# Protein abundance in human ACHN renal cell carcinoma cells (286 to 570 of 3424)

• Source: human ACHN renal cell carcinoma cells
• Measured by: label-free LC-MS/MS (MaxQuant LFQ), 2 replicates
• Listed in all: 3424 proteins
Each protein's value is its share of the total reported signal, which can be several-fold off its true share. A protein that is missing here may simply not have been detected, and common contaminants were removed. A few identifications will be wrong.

286. RPS15A  0.063%
287. CD44  0.063%
288. PSAP  0.063%
289. HSPH1  0.062%
290. KHSRP  0.062%
291. MAP1B  0.062%
292. CANX  0.062%
293. RPL11  0.061%
294. CAND1/CAND2  0.06%
295. RPL13A/RPL13AP3  0.06%
296. DARS1  0.06%
297. IARS1  0.06%
298. RPL14  0.06%
299. RPL24  0.06%
300. VAT1  0.06%
301. NONO  0.059%
302. RPS20  0.059%
303. CTPS1  0.059%
304. KPNA2  0.059%
305. CAPZB  0.059%
306. EIF2S3/EIF2S3B  0.058%
307. RPL23  0.058%
308. CAPN2  0.058%
309. COPA  0.057%
310. RPS25  0.057%
311. RARS1  0.057%
312. PSMA1  0.057%
313. PSMA7/PSMA8  0.057%
314. GARS1  0.057%
315. RPL26L1  0.057%
316. PSME1  0.056%
317. LTA4H  0.056%
318. PSMD1  0.056%
319. TGM2/TGM5  0.056%
320. SET  0.056%
321. EIF3C/EIF3CL  0.056%
322. GCN1  0.056%
323. MTHFD1  0.056%
324. PTMA  0.055%
325. CAPZA1  0.055%
326. IMPDH2  0.055%
327. TXNDC5  0.054%
328. OLA1  0.054%
329. TRIP6  0.054%
330. UBE2N/UBE2NL  0.054%
331. ST13/ST13P5/ST13P4  0.054%
332. SF3B3  0.054%
333. ITGA3  0.054%
334. ACTR2  0.053%
335. HDLBP  0.053%
336. CS  0.053%
337. HLA-A  0.052%
338. NAMPT  0.052%
339. SF3B1  0.052%
340. FUBP1  0.052%
341. SERPINH1  0.052%
342. EGFR/ERBB4/ERBB2  0.052%
343. PLS3  0.051%
344. PRMT1  0.051%
345. CRYZ  0.051%
346. PGAM5  0.051%
347. EPS8L2  0.051%
348. LRRC59  0.05%
349. CBX3  0.05%
350. NACA/NACA4P  0.049%
351. RHOA  0.049%
352. GART  0.049%
353. NUDC  0.048%
354. PDCD6IP  0.048%
355. EIF4H  0.048%
356. EEF1A2  0.048%
357. RCN1  0.048%
358. MYL1/MYL3  0.047%
359. GSPT1/GSPT2  0.047%
360. ATP1A1/ATP1A3/ATP1A2/…  0.047%
361. RNH1  0.047%
362. VARS1  0.047%
363. RPL35  0.047%
364. ARPC2  0.047%
365. PRPS2  0.047%
366. RPS21  0.047%
367. IDH1  0.046%
368. HNRNPAB  0.046%
369. MTPN  0.046%
370. MAP4  0.046%
371. KARS1  0.046%
372. RPS7  0.046%
373. RPL27A  0.045%
374. H2BC17  0.045%
375. DDX1  0.045%
376. LASP1  0.044%
377. NARS1  0.044%
378. DDB1  0.044%
379. PSMD11  0.044%
380. MYH10  0.044%
381. PLIN3  0.044%
382. C1QBP  0.044%
383. RBBP7  0.044%
384. SSB  0.044%
385. CAVIN2  0.044%
386. SUPT16H  0.044%
387. RBMX/RBMXL1/RBMXL2/…  0.043%
388. RPS26/RPS26P11  0.043%
389. MYO1C  0.043%
390. EIF2S1  0.043%
391. PPP2R1A  0.043%
392. PSMC2  0.043%
393. BTF3  0.043%
394. MAPRE1  0.043%
395. HSPA1B/HSPA1A  0.043%
396. RPS5  0.042%
397. PPP1CA  0.042%
398. CDK1/CDK3/CDK15/…  0.042%
399. SERBP1  0.042%
400. SNRNP200  0.042%
401. PYGB  0.042%
402. SF3B2  0.042%
403. RAB7A  0.042%
404. EIF3I  0.042%
405. COPB1  0.042%
406. HNRNPA0  0.042%
407. KIF5B  0.041%
408. RPL38  0.041%
409. PFAS  0.041%
410. GOT1  0.041%
411. ILF2  0.041%
412. SLC3A2  0.041%
413. MAT2A/MAT1A  0.041%
414. ADH5  0.041%
415. PARP1  0.041%
416. RPL36  0.04%
417. EIF3L  0.04%
418. USP5  0.039%
419. ELAVL1/ELAVL2/ELAVL4  0.039%
420. MCM2  0.039%
421. PDLIM1  0.039%
422. NPEPPS/NPEPPSL1  0.039%
423. VPS35  0.039%
424. DYNLL1  0.039%
425. PRKCSH  0.039%
426. HADHB  0.038%
427. ALYREF  0.038%
428. PRPF8  0.038%
429. CTTN  0.038%
430. CSDE1  0.038%
431. RAC1  0.038%
432. RPL31  0.038%
433. DDX18  0.038%
434. EIF4A3  0.038%
435. YARS1  0.038%
436. COPB2  0.038%
437. GLRX3  0.038%
438. RBBP4  0.038%
439. RPS15  0.037%
440. RTCB  0.037%
441. SSRP1  0.037%
442. PRPF19  0.037%
443. EIF5B  0.037%
444. PSMC5  0.037%
445. DHX15  0.037%
446. TUBB6  0.037%
447. XPO1  0.037%
448. PGD  0.037%
449. PSMC1  0.037%
450. METAP2  0.037%
451. ANXA4  0.037%
452. PAK2  0.037%
453. NUP205  0.037%
454. SRSF1  0.037%
455. TBCA  0.036%
456. RPL19  0.036%
457. TARS1  0.036%
458. GNAI2  0.036%
459. IPO7  0.036%
460. EIF3D  0.036%
461. PPP2CA  0.036%
462. MCM7  0.036%
463. ANXA3  0.036%
464. CDV3  0.035%
465. GTF2I/GTF2IRD2/GTF2IRD2B  0.035%
466. AIMP1  0.035%
467. PSMD3  0.035%
468. YWHAH  0.035%
469. TRAP1  0.035%
470. FBL  0.035%
471. FHL2  0.034%
472. IMMT  0.034%
473. ECHS1  0.034%
474. CAPRIN1  0.034%
475. RPS28  0.034%
476. PSMB1  0.034%
477. MCM4/MCM8  0.034%
478. ANXA7  0.034%
479. EHD1  0.034%
480. SEPTIN11  0.034%
481. RPL28  0.034%
482. PSMD13  0.034%
483. SNRPD2  0.033%
484. RSL1D1  0.033%
485. ESD  0.033%
486. CAPNS1/CAPNS2  0.033%
487. CCN1  0.033%
488. RPL35A  0.033%
489. EIF3E  0.033%
490. BUB3  0.033%
491. CNN2  0.032%
492. ALDH18A1  0.032%
493. PNP  0.032%
494. RNPEP  0.032%
495. RPS24  0.032%
496. SNRPD3  0.032%
497. PSMD6  0.032%
498. NUTF2  0.032%
499. ALDH9A1  0.032%
500. RPL22  0.032%
501. SSBP1  0.032%
502. SLIRP  0.032%
503. CBX5  0.032%
504. DDX54  0.032%
505. MYO1B/MYO1A  0.032%
506. PSMA4  0.032%
507. MCM6  0.032%
508. RPL29  0.032%
509. RUVBL1  0.032%
510. UQCRC1  0.032%
511. ARPC4  0.031%
512. LAMC1  0.031%
513. ERP29  0.031%
514. ERH  0.031%
515. RPS27  0.031%
516. IDH2  0.031%
517. GMPS  0.031%
518. SRSF3  0.031%
519. RPL37A/RPL37AP8  0.031%
520. SRRM2  0.031%
521. ATP2A2/ATP2A1/ATP2A3  0.031%
522. NASP  0.031%
523. PSMD7  0.031%
524. DSTN  0.031%
525. HMGB2  0.031%
526. AP2B1  0.03%
527. FH  0.03%
528. UBAP2L  0.03%
529. RECQL  0.03%
530. QARS1  0.03%
531. FKBP1A  0.03%
532. EIF4B  0.03%
533. GLO1  0.03%
534. ANP32A/ANP32D/ANP32CP  0.03%
535. HNRNPR  0.03%
536. ACADVL  0.03%
537. RPL34  0.03%
538. RUVBL2  0.03%
539. PSMA3  0.03%
540. CLTA  0.03%
541. RPS10/RPS10P5  0.03%
542. SRSF7  0.029%
543. JPT1  0.029%
544. GNB1/GNB3  0.029%
545. DCTN2  0.029%
546. SNRPF  0.029%
547. LRRFIP1  0.029%
548. PRDX5  0.029%
549. CTNNA1/CTNNA2/CTNNA3  0.029%
550. G6PD  0.029%
551. MCM3  0.029%
552. RAP1B/RAP1BL  0.029%
553. PHGDH  0.028%
554. CBR1  0.028%
555. CDC37  0.028%
556. SNRPB/SNRPN  0.028%
557. RPS23  0.028%
558. LAP3  0.028%
559. NSFL1C  0.028%
560. ARCN1  0.028%
561. PPIF  0.028%
562. IGF2R  0.028%
563. BASP1  0.028%
564. GSR  0.028%
565. LARS1  0.027%
566. EIF3F  0.027%
567. IKBIP  0.027%
568. DDX17  0.027%
569. TES  0.027%
570. RPN1  0.027%